== MGAL_10B002664 (Actin-modulator) in Mytilus galloprovincialis ==

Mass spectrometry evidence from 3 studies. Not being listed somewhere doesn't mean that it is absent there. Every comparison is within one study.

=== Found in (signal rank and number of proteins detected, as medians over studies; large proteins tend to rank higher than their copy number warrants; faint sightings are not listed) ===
  hemocytes  #40 of 1100 (1 study)
  gill  #160 of 3600 (1 study)
  oocytes  #250 of 2700 (1 study)